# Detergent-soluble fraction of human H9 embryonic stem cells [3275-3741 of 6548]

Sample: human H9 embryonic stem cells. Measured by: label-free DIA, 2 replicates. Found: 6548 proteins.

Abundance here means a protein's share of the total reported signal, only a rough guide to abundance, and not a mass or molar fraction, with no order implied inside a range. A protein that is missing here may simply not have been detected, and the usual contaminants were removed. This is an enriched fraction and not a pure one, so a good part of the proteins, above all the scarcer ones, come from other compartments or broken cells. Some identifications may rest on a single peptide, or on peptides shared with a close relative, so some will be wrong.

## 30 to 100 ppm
AHCTF1 [Q8WYP5]: known location: cytoplasm and nucleus; AKT1S1 [Q96B36]: known location: cytoplasm and cytosol; ALG11 [Q2TAA5]: known location: endoplasmic reticulum; AQR [O60306]: known location: nucleus and nucleoplasm; ARHGEF16 [Q5VV41]: known location: cytoplasm; ATP5IF1 [Q9UII2]: known location: mitochondrion; ATXN2 [Q99700]: known location: cytoplasm; BRAT1 [Q6PJG6]: known location: nucleus and cytoplasm; BRI3 [O95415]: known location: lysosome and cytoplasm; BROX [Q5VW32]: known location: nucleus; C9orf78 [Q9NZ63]: known location: nucleus and chromosome; CCNA2 [P20248]: known location: nucleus and cytoplasm; CDK5 [Q00535]: known location: cytoplasm and nucleus; CHD7 [Q9P2D1]: known location: nucleus and nucleolus; CHMP5 [Q9NZZ3]: known location: cytoplasm and cytosol; CHTF18 [Q8WVB6]: known location: nucleus; CMAS [Q8NFW8]: known location: nucleus; COX15 [Q7KZN9]: known location: mitochondrion; CPSF4 [O95639]: known location: nucleus; CSNK1E [P49674]: known location: cytoplasm and nucleus; CWC22 [Q9HCG8]: known location: nucleus; DCTD [P32321]; DHFR [P00374]: known location: mitochondrion and cytoplasm; DHPS [P49366].
DNAJC21 [Q5F1R6]: known location: cytoplasm and nucleus; DRG2 [P55039]: known location: nucleus and cytoplasm; DTNBP1 [Q96EV8]: known location: cytoplasm and cytoplasmic vesicle membrane; DZIP1 [Q86YF9]: known location: cytoplasm and cytoskeleton; EHD2 [Q9NZN4]: known location: cell membrane and membrane; EIF4E2 [O60573]: known location: cytoplasm and p-body; ELOVL1 [Q9BW60]: known location: endoplasmic reticulum; ELOVL5 [Q9NYP7]: known location: endoplasmic reticulum and cell projection; EMC3 [Q9P0I2]: known location: endoplasmic reticulum; EPHA2 [P29317]: known location: cell membrane and cell projection; EXOC4 [Q96A65]: known location: midbody and midbody ring; EXOC5 [O00471]: known location: cytoplasm and midbody; EXOC7 [Q9UPT5]: known location: cytoplasm and cytosol; FECH [P22830]: known location: mitochondrion; FHL1 [Q13642]: known location: cytoplasm and nucleus; GMPR2 [Q9P2T1]; GNG12 [Q9UBI6]: known location: cell membrane; HTT [P42858]: known location: cytoplasm and nucleus; JAGN1 [Q8N5M9]: known location: endoplasmic reticulum; KDM3B [Q7LBC6]: known location: nucleus; KLHL7 [Q8IXQ5]: known location: nucleus and cytoplasm; L2HGDH [Q9H9P8]: known location: mitochondrion; LAPTM4A [Q15012]: known location: endomembrane system; MAGED1 [Q9Y5V3]: known location: cytoplasm and cell membrane.
MED16 [Q9Y2X0]: known location: nucleus; MED22 [Q15528]: known location: nucleus; MRGBP [Q9NV56]: known location: nucleus; MRPS26 [Q9BYN8]: known location: mitochondrion; MYO1E [Q12965]: known location: cytoplasm and cytoskeleton; NAA25 [Q14CX7]: known location: cytoplasm; NFYC [Q13952]: known location: nucleus; NIPBL [Q6KC79]: known location: nucleus and chromosome; NXF1 [Q9UBU9]: known location: nucleus and nucleoplasm; OARD1 [Q9Y530]: known location: nucleus and nucleoplasm; ORC2 [Q13416]: known location: nucleus; ORC3 [Q9UBD5]: known location: nucleus and chromosome; ORC4 [O43929]: known location: nucleus; PAK1IP1 [Q9NWT1]: known location: nucleus and nucleolus; PARVA [Q9NVD7]: known location: cell junction and focal adhesion; PCIF1 [Q9H4Z3]: known location: nucleus; PDK1 [Q15118]: known location: mitochondrion; PEF1 [Q9UBV8]: known location: cytoplasm and endoplasmic reticulum; PHF10 [Q8WUB8]: known location: nucleus; PINX1 [Q96BK5]: known location: nucleus and nucleolus; PMAIP1 [Q13794]: known location: mitochondrion; POGLUT2 [Q6UW63]: known location: endoplasmic reticulum; POLR2G [P62487]: known location: nucleus; POLR2H [P52434]: known location: nucleus and nucleolus.
POLRMT [O00411]: known location: mitochondrion; PPP2R5C [Q13362]: known location: nucleus and chromosome; RAB4A [P20338]: known location: membrane and cytoplasm; RBM5 [P52756]: known location: nucleus; RBMS1 [P29558]: known location: nucleus; RCOR1 [Q9UKL0]: known location: nucleus; RNASEH1 [O60930]: known location: cytoplasm; RPIA [P49247]; RPUSD2 [Q8IZ73]; RREB1 [Q92766]: known location: nucleus; SMYD5 [Q6GMV2]: known location: cytoplasm; SNAP29 [O95721]: known location: cytoplasm and Golgi; SRBD1 [Q8N5C6]; SSNA1 [O43805]: known location: nucleus and cytoplasm; STX4 [Q12846]: known location: cell membrane and cell projection; SYT2 [Q8N9I0]: known location: cytoplasmic vesicle and secretory vesicle; TAB1 [Q15750]: known location: cytoplasm and cytosol; TAF6 [P49848]: known location: nucleus; TBCC [Q15814]: known location: cytoplasm; TFAM [Q00059]: known location: mitochondrion; TSPAN13 [O95857]: known location: membrane; TSPAN3 [O60637]: known location: membrane; TSPYL1 [Q9H0U9]: known location: nucleus and nucleolus; UBE4B [O95155]: known location: cytoplasm and nucleus.
UBL7 [Q96S82]; UFSP2 [Q9NUQ7]: known location: endoplasmic reticulum and cytoplasm; UGT8 [Q16880]: known location: membrane and endoplasmic reticulum; UQCR10 [Q9UDW1]: known location: mitochondrion; UTP4 [Q969X6]: known location: nucleus and nucleolus; VLDLR [P98155]: known location: cell membrane and membrane; VWA8 [A3KMH1]: known location: mitochondrion and peroxisome; XPR1 [Q9UBH6]: known location: cell membrane; ZC3H13 [Q5T200]: known location: nucleus and nucleoplasm; ZMYM4 [Q5VZL5].

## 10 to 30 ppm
AAK1 [Q2M2I8]: known location: cell membrane and membrane; ABHD16A [O95870]: known location: membrane; ACSF3 [Q4G176]: known location: mitochondrion; ACSL1 [P33121]: known location: mitochondrion and peroxisome; ADK [P55263]: known location: nucleus and cytoplasm; ADPRS [Q9NX46]: known location: nucleus and cytoplasm; ADRM1 [Q16186]: known location: cytoplasm and nucleus; ALKBH7 [Q9BT30]: known location: mitochondrion; AMPD2 [Q01433]; AMPH [P49418]: known location: cytoplasmic vesicle and secretory vesicle; ANAPC7 [Q9UJX3]: known location: cytoplasm and cytoskeleton; ANK2 [Q01484]: known location: cytoplasm and cytoskeleton; ANKLE2 [Q86XL3]: known location: endoplasmic reticulum; ANO6 [Q4KMQ2]: known location: cell membrane; AP3S2 [P59780]: known location: Golgi and cytoplasmic vesicle membrane.
APPL1 [Q9UKG1]: known location: early endosome membrane and nucleus; ARFGAP3 [Q9NP61]: known location: cytoplasm and Golgi; ARFIP2 [P53365]: known location: Golgi; ARHGAP8 [P85298]; ARIH1 [Q9Y4X5]: known location: cytoplasm and nucleus; ARMC1 [Q9NVT9]: known location: cytoplasm and mitochondrion; ARVCF [O00192]: known location: cell junction and adherens junction; ATM [Q13315]: known location: nucleus and cytoplasmic vesicle; ATP6V0A2 [Q9Y487]: known location: cell membrane and endosome membrane; AURKAIP1 [Q9NWT8]: known location: mitochondrion and nucleus; B3GAT3 [O94766]: known location: Golgi; BCL2L1 [Q07817]: known location: mitochondrion and cytoplasmic vesicle; BLM [P54132]: known location: nucleus; BNIP1 [Q12981]: known location: endoplasmic reticulum and mitochondrion; BRAP [Q7Z569]: known location: cytoplasm.
BRD2 [P25440]: known location: nucleus and chromosome; BRI3BP [Q8WY22]: known location: mitochondrion; BUD13 [Q9BRD0]: known location: nucleus; C11orf54 [Q9H0W9]: known location: nucleus and cytoplasm; C1orf52 [Q8N6N3]; C8orf33 [Q9H7E9]; C8orf82 [Q6P1X6]; CA12 [O43570]: known location: membrane and cell membrane; CA2 [P00918]: known location: cytoplasm and cell membrane; CAMK2D [Q13557]: known location: cell membrane and sarcolemma; CC2D1A [Q6P1N0]: known location: cytoplasm and nucleus; CCDC12 [Q8WUD4]; CCDC25 [Q86WR0]: known location: cell membrane and endomembrane system; CCN1 [O00622]: known location: secreted; CCNH [P51946]: known location: nucleus.
CD99 [P14209]: known location: membrane; CDC26 [Q8NHZ8]: known location: nucleus; CDC27 [P30260]: known location: nucleus and cytoplasm; CDC6 [Q99741]: known location: nucleus and cytoplasm; CDK4 [P11802]: known location: cytoplasm and nucleus; CDKN2AIP [Q9NXV6]: known location: nucleus and nucleoplasm; CECR2 [Q9BXF3]: known location: nucleus; CENPF [P49454]: known location: cytoplasm and perinuclear region; CEP131 [Q9UPN4]: known location: cytoplasm and cytoskeleton; CEP170 [Q5SW79]: known location: cytoplasm and cytoskeleton; CERS1 [P27544]: known location: endoplasmic reticulum; CERT1 [Q9Y5P4]: known location: cytoplasm and Golgi; CFAP20 [Q9Y6A4]: known location: nucleus and cytoplasm; CHAF1B [Q13112]: known location: nucleus and cytoplasm; CHMP1B [Q7LBR1]: known location: cytoplasm and cytosol.
CHMP6 [Q96FZ7]: known location: endomembrane system and endosome membrane; CIT [O14578]: known location: cytoplasm; CLASP2 [O75122]: known location: cytoplasm and cytoskeleton; CLCC1 [Q96S66]: known location: endoplasmic reticulum; CLCN7 [P51798]: known location: lysosome; CLK2 [P49760]: known location: nucleus; CLPB [Q9H078]: known location: mitochondrion; CMIP [Q8IY22]: known location: nucleus and cytoplasm; CMTR1 [Q8N1G2]: known location: nucleus; CNMD [O75829]: known location: secreted and extracellular space; CNOT11 [Q9UKZ1]: known location: cytoplasm and nucleus; COASY [Q13057]: known location: cytoplasm and mitochondrion; COG8 [Q96MW5]: known location: Golgi; COL18A1 [P39060]: known location: secreted and extracellular space; COL6A1 [P12109]: known location: secreted and extracellular space.
COMMD5 [Q9GZQ3]: known location: cytoplasm and nucleus; COMTD1 [Q86VU5]: known location: membrane; COQ3 [Q9NZJ6]: known location: mitochondrion; COQ8B [Q96D53]: known location: mitochondrion and cytoplasm; CPTP [Q5TA50]: known location: cytoplasm and cytosol; CREG1 [O75629]: known location: secreted; CSK [P41240]: known location: cytoplasm and cell membrane; CSNK1D [P48730]: known location: cytoplasm and nucleus; CTH [P32929]: known location: cytoplasm; DAPK3 [O43293]: known location: nucleus and pml body; DHX16 [O60231]: known location: nucleus and nucleoplasm; DHX33 [Q9H6R0]: known location: nucleus and nucleolus; DLGAP4 [Q9Y2H0]: known location: membrane; DMAP1 [Q9NPF5]: known location: nucleus and cytoplasm; DST [Q03001]: known location: cytoplasm and cytoskeleton.
DUSP23 [Q9BVJ7]: known location: cytoplasm and cytosol; DVL2 [O14641]: known location: cell membrane and cytoplasm; EDIL3 [O43854]: known location: secreted; EEA1 [Q15075]: known location: cytoplasm and early endosome membrane; EFHD2 [Q96C19]: known location: membrane raft; ELMOD2 [Q8IZ81]; ENDOG [Q14249]: known location: mitochondrion; ERI1 [Q8IV48]: known location: cytoplasm and nucleus; ESRP2 [Q9H6T0]: known location: nucleus; EXOC1 [Q9NV70]: known location: midbody and midbody ring; EXOC3 [O60645]: known location: cytoplasm and perinuclear region; EXOSC3 [Q9NQT5]: known location: cytoplasm and nucleus; FABP7 [O15540]: known location: cytoplasm; FADD [Q13158]: known location: cytoplasm; FAM177A1 [Q8N128].
FAM50A [Q14320]: known location: nucleus; FAM83D [Q9H4H8]: known location: cytoplasm and cytoskeleton; FANCI [Q9NVI1]: known location: nucleus and cytoplasm; FGD4 [Q96M96]: known location: cytoplasm and cytoskeleton; FMC1 [Q96HJ9]: known location: mitochondrion; FOXK1 [P85037]: known location: nucleus and cytoplasm; GAB1 [Q13480]; GABARAPL2 [P60520]: known location: cytoplasmic vesicle and autophagosome; GAK [O14976]: known location: cytoplasm and perinuclear region; GALNT3 [Q14435]: known location: Golgi; GATAD2B [Q8WXI9]: known location: nucleus and chromosome; GATC [O43716]: known location: mitochondrion; GBE1 [Q04446]; GEMIN2 [O14893]: known location: nucleus and gem; GIGYF1 [O75420].
GLRX [P35754]: known location: cytoplasm; GNA14 [O95837]; GNE [Q9Y223]: known location: cytoplasm and cytosol; GNL3L [Q9NVN8]: known location: nucleus and nucleolus; GOLGA5 [Q8TBA6]: known location: Golgi; GOLGB1 [Q14789]: known location: Golgi; GOPC [Q9HD26]: known location: cytoplasm and Golgi; GOSR1 [O95249]: known location: Golgi; GPHN [Q9NQX3]: known location: postsynaptic cell membrane and cell membrane; GPX7 [Q96SL4]: known location: secreted; GSE1 [Q14687]; GSN [P06396]: known location: cytoplasm and cytoskeleton; GSTZ1 [O43708]: known location: cytoplasm; GTF2B [Q00403]: known location: nucleus and chromosome; GTF2E2 [P29084]: known location: nucleus.
GTPBP10 [A4D1E9]: known location: nucleus and nucleolus; GUSB [P08236]: known location: lysosome; HARS2 [P49590]: known location: mitochondrion; HAUS6 [Q7Z4H7]: known location: cytoplasm and cytoskeleton; HBS1L [Q9Y450]: known location: cytoplasm; HDDC2 [Q7Z4H3]; HERC4 [Q5GLZ8]: known location: cytoplasm and cytosol; HLTF [Q14527]: known location: cytoplasm and nucleus; HMMR [O75330]: known location: cell surface and cytoplasm; HOOK2 [Q96ED9]: known location: cytoplasm and cytoskeleton; HPF1 [Q9NWY4]: known location: chromosome and nucleus; HSDL2 [Q6YN16]: known location: peroxisome and mitochondrion; HSPG2 [P98160]: known location: secreted and extracellular space; HTATIP2 [Q9BUP3]: known location: cytoplasm; IGF1R [P08069]: known location: cell membrane.
IGSF1 [Q8N6C5]: known location: membrane and secreted; IKBIP [Q70UQ0]: known location: endoplasmic reticulum; IKBKG [Q9Y6K9]: known location: cytoplasm and nucleus; IMP3 [Q9NV31]: known location: nucleus and nucleolus; INPPL1 [O15357]: known location: cytoplasm and cytosol; IPO11 [Q9UI26]: known location: cytoplasm and nucleus; ISCU [Q9H1K1]: known location: mitochondrion and cytoplasm; ITGAV [P06756]: known location: cell membrane and cell junction; JARID2 [Q92833]: known location: nucleus; KCT2 [Q8NC54]: known location: membrane; KDM5B [Q9UGL1]: known location: nucleus; KHDRBS3 [O75525]: known location: nucleus; KIAA2013 [Q8IYS2]: known location: membrane; KIDINS220 [Q9ULH0]: known location: membrane and late endosome; KIF23 [Q02241]: known location: nucleus and cytoplasm.
LACTB2 [Q53H82]: known location: mitochondrion; LAMA1 [P25391]: known location: secreted and extracellular space; LAMTOR2 [Q9Y2Q5]: known location: late endosome membrane and lysosome; LARP4B [Q92615]: known location: cytoplasm and cytosol; LCP1 [P13796]: known location: cytoplasm and cytoskeleton; LGALSL [Q3ZCW2]; LGMN [Q99538]: known location: lysosome; LIMK1 [P53667]: known location: cytoplasm and nucleus; LIMS1 [P48059]: known location: cell junction and focal adhesion; LMF2 [Q9BU23]: known location: endoplasmic reticulum; LPP [Q93052]: known location: nucleus and cytoplasm; LRIG1 [Q96JA1]: known location: cell membrane; LRRC8A [Q8IWT6]: known location: cell membrane and lysosome; MAEA [Q7L5Y9]: known location: cytoplasm and nucleus; MALSU1 [Q96EH3]: known location: mitochondrion.
MAP2K4 [P45985]: known location: cytoplasm and nucleus; MAP3K7 [O43318]: known location: cytoplasm and cell membrane; MAPKAPK3 [Q16644]: known location: nucleus and cytoplasm; MAX [P61244]: known location: nucleus and cell projection; MEAK7 [Q6P9B6]: known location: membrane and cytoplasm; MED15 [Q96RN5]: known location: cytoplasm and nucleus; MED20 [Q9H944]: known location: nucleus; MED21 [Q13503]: known location: nucleus; MED24 [O75448]: known location: nucleus; MGA [Q8IWI9]: known location: nucleus; MIA2 [Q96PC5]: known location: endoplasmic reticulum; MIEF1 [L0R8F8]: known location: mitochondrion; MIS18A [Q9NYP9]: known location: nucleus and chromosome; MIS18BP1 [Q6P0N0]: known location: nucleus and chromosome; MLH1 [P40692]: known location: nucleus and chromosome.
MMP15 [P51511]: known location: membrane; MNAT1 [P51948]: known location: nucleus; MOCOS [Q96EN8]; MOV10 [Q9HCE1]: known location: cytoplasm and p-body; MPG [P29372]: known location: cytoplasm and mitochondrion; MPHOSPH6 [Q99547]: known location: nucleus and nucleolus; MPI [P34949]: known location: cytoplasm; MPZL1 [O95297]: known location: membrane; MRPL40 [Q9NQ50]: known location: mitochondrion; MSI1 [O43347]: known location: cytoplasm and nucleus; MT-ND2 [P03891]: known location: mitochondrion; MTG1 [Q9BT17]: known location: mitochondrion; MTOR [P42345]: known location: lysosome and endoplasmic reticulum; MYO3B [Q8WXR4]: known location: cytoplasm and cytoskeleton; MZT1 [Q08AG7]: known location: cytoplasm and cytoskeleton.
NAA35 [Q5VZE5]: known location: cytoplasm; NCK2 [O43639]: known location: cytoplasm and endoplasmic reticulum; NCKIPSD [Q9NZQ3]: known location: nucleus; NDE1 [Q9NXR1]: known location: cytoplasm and cytoskeleton; NECTIN1 [Q15223]: known location: cell membrane and cell junction; NEMF [O60524]: known location: cytoplasm and cytosol; NFS1 [Q9Y697]: known location: mitochondrion and cytoplasm; NIBAN2 [Q96TA1]: known location: cytoplasm and cytosol; NME3 [Q13232]: known location: mitochondrion and cytoplasm; NOA1 [Q8NC60]: known location: mitochondrion; NOL11 [Q9H8H0]: known location: nucleus and nucleolus; NOMO3/NOMO2 [P69849]: known location: endoplasmic reticulum; NOTCH1 [P46531]: known location: cell membrane and late endosome membrane; NOVA2 [Q9UNW9]: known location: nucleus; NR2F6 [P10588]: known location: nucleus.
NSUN4 [Q96CB9]: known location: mitochondrion; NT5C [Q8TCD5]: known location: cytoplasm; NUBP2 [Q9Y5Y2]: known location: nucleus and cytoplasm; NUDCD3 [Q8IVD9]; NUF2 [Q9BZD4]: known location: nucleus and chromosome; OGFR [Q9NZT2]: known location: cytoplasm and nucleus; OSBPL10 [Q9BXB5]: known location: cytoplasm and cytoskeleton; OSTM1 [Q86WC4]: known location: lysosome; PATZ1 [Q9HBE1]: known location: nucleus; PCF11 [O94913]: known location: nucleus; PDE6D [O43924]: known location: cytoplasm and cytosol; PEG10 [Q86TG7]: known location: extracellular vesicle membrane and cytoplasm; PEX3 [P56589]: known location: peroxisome; PEX5 [P50542]: known location: cytoplasm and cytosol; PI4K2A [Q9BTU6]: known location: Golgi and membrane raft.
PIK3C3 [Q8NEB9]: known location: midbody and late endosome; PIK3R4 [Q99570]: known location: late endosome and cytoplasmic vesicle; PIP4K2A [P48426]: known location: cell membrane and nucleus; PIP4P2 [Q8N4L2]: known location: late endosome membrane and lysosome; PKN2 [Q16513]: known location: cytoplasm and nucleus; PLD2 [O14939]: known location: cell membrane; PLOD2 [O00469]: known location: rough endoplasmic reticulum membrane; PLSCR3 [Q9NRY6]: known location: mitochondrion and nucleus; PLXNB2 [O15031]: known location: cell membrane; PMEL [P40967]: known location: endoplasmic reticulum and Golgi; PNKD [Q8N490]: known location: cell membrane and mitochondrion; PNPLA4 [P41247]: known location: mitochondrion; POGLUT1 [Q8NBL1]: known location: endoplasmic reticulum; POGZ [Q7Z3K3]: known location: nucleus and chromosome; POLR1F [Q3B726]: known location: nucleus and nucleolus.
PPFIA1 [Q13136]: known location: cytoplasm and cell cortex; PPFIBP1 [Q86W92]: known location: cytoplasm and cell cortex; PPP4R3A [Q6IN85]: known location: cytoplasm and cytoskeleton; PRDM14 [Q9GZV8]: known location: nucleus; PRKAA1 [Q13131]: known location: cytoplasm and nucleus; PRKCD [Q05655]: known location: cytoplasm and perinuclear region; PRODH [O43272]: known location: mitochondrion; PRP4K [Q13523]: known location: nucleus and chromosome; PRPF38B [Q5VTL8]: known location: nucleus; PRRC2B [Q5JSZ5]; PTBP3 [O95758]; PTGIS [Q16647]: known location: endoplasmic reticulum; PTPN14 [Q15678]: known location: cytoplasm and cytoskeleton; QRSL1 [Q9H0R6]: known location: mitochondrion; RAB39B [Q96DA2]: known location: cell membrane and cytoplasmic vesicle membrane.
RAB5B [P61020]: known location: cell membrane and early endosome membrane; RAI14 [Q9P0K7]: known location: cytoplasm and cytoskeleton; RAP2C [Q9Y3L5]: known location: cytoplasm and recycling endosome membrane; RBBP5 [Q15291]: known location: nucleus; RBM33 [Q96EV2]: known location: nucleus and cytoplasm; RBM47 [A0AV96]: known location: nucleus and cytoplasm; RBM6 [P78332]: known location: nucleus; RELCH [Q9P260]: known location: recycling endosome and Golgi; RERE [Q9P2R6]: known location: nucleus; REXO4 [Q9GZR2]: known location: nucleus and nucleolus; RMDN3 [Q96TC7]: known location: mitochondrion and cytoplasm; RMI2 [Q96E14]: known location: nucleus; RNASET2 [O00584]: known location: secreted and lysosome; RNF185 [Q96GF1]: known location: mitochondrion and endoplasmic reticulum; RNF25 [Q96BH1]: known location: cytoplasm.
RPAP1 [Q9BWH6]: known location: nucleus; RPP14 [O95059]: known location: nucleus and nucleolus; RRAGA [Q7L523]: known location: cytoplasm and nucleus; RRP8 [O43159]: known location: nucleus and nucleolus; SC5D [O75845]: known location: endoplasmic reticulum; SCYL1 [Q96KG9]: known location: cytoplasm and cytoskeleton; SCYL2 [Q6P3W7]: known location: cytoplasmic vesicle and clathrin-coated vesicle; SEL1L [Q9UBV2]: known location: endoplasmic reticulum; SELENBP1 [Q13228]: known location: nucleus and cytoplasm; SELENOT [P62341]: known location: endoplasmic reticulum; SERINC1 [Q9NRX5]: known location: endoplasmic reticulum; SERPINB6 [P35237]: known location: cytoplasm; SH3GLB2 [Q9NR46]: known location: cytoplasm; SHMT1 [P34896]: known location: cytoplasm; SKP2 [Q13309]: known location: cytoplasm and nucleus.
SLC11A2 [P49281]: known location: early endosome membrane and apical cell membrane; SLC12A2 [P55011]: known location: basolateral cell membrane; SLC16A2 [P36021]: known location: cell membrane and apical cell membrane; SLC25A15 [Q9Y619]: known location: mitochondrion; SLC27A4 [Q6P1M0]: known location: endoplasmic reticulum; SLC6A6 [P31641]: known location: cell membrane; SLK [Q9H2G2]: known location: cytoplasm; SPECC1 [Q5M775]: known location: nucleus and membrane; SPRYD4 [Q8WW59]; SRA1 [Q9HD15]: known location: nucleus and cytoplasm; SRC [P12931]: known location: cell membrane and mitochondrion; SSBP3 [Q9BWW4]: known location: nucleus; STAG2 [Q8N3U4]: known location: nucleus and chromosome; STK24 [Q9Y6E0]: known location: cytoplasm and nucleus; STK3 [Q13188]: known location: cytoplasm and nucleus.
STK4 [Q13043]: known location: cytoplasm and nucleus; STX10 [O60499]: known location: Golgi; STX12 [Q86Y82]: known location: endosome membrane and Golgi; STXBP1 [P61764]: known location: cytoplasm and cytosol; SUOX [P51687]: known location: mitochondrion; SURF1 [Q15526]: known location: mitochondrion; TAF9 [Q16594]: known location: nucleus; TBC1D4 [O60343]: known location: cytoplasm; TCAF1 [Q9Y4C2]: known location: cell membrane; TFIP11 [Q9UBB9]: known location: cytoplasm and nucleus; TIMM10B [Q9Y5J6]: known location: mitochondrion; TMA7 [Q9Y2S6]; TMED5 [Q9Y3A6]: known location: endoplasmic reticulum and Golgi; TMEM128 [Q5BJH2]: known location: membrane; TMEM177 [Q53S58]: known location: mitochondrion.
TMEM179B [Q7Z7N9]: known location: membrane; TMEM245 [Q9H330]: known location: membrane; TNFRSF10B [O14763]: known location: membrane; TOE1 [Q96GM8]: known location: nucleus and nucleolus; TOR1A [O14656]: known location: endoplasmic reticulum and nucleus; TRAPPC1 [Q9Y5R8]: known location: Golgi and endoplasmic reticulum; TRMT61A [Q96FX7]: known location: nucleus; TSEN34 [Q9BSV6]: known location: nucleus and nucleolus; TTC19 [Q6DKK2]: known location: mitochondrion; TTC27 [Q6P3X3]; TTYH1 [Q9H313]: known location: cell membrane; TUBGCP2 [Q9BSJ2]: known location: cytoplasm and cytoskeleton; TUBGCP3 [Q96CW5]: known location: cytoplasm and cytoskeleton; UBE3C [Q15386]; UNG [P13051]: known location: mitochondrion and nucleus.
UPP1 [Q16831]; VMA12 [Q8N511]: known location: cytoplasmic vesicle and copi-coated vesicle membrane; VPS25 [Q9BRG1]: known location: cytoplasm and endosome membrane; WASHC2A [Q641Q2]: known location: early endosome membrane and cell membrane; WASHC4 [Q2M389]: known location: early endosome; WASHC5 [Q12768]: known location: cytoplasm and cytosol; WNK1 [Q9H4A3]: known location: cytoplasm and nucleus; WRAP53 [Q9BUR4]: known location: nucleus and cajal body; XAB2 [Q9HCS7]: known location: nucleus; YTHDC2 [Q9H6S0]: known location: cytoplasm and perinuclear region; ZIC2 [O95409]: known location: nucleus and cytoplasm; ZMYM3 [Q14202]: known location: nucleus; ZNF106 [Q9H2Y7]: known location: nucleus and nucleolus; ZNF598 [Q86UK7]: known location: cytoplasm and cytosol; ZNF687 [Q8N1G0]: known location: cytoplasm and nucleus.
ZNF691 [Q5VV52]: known location: nucleus.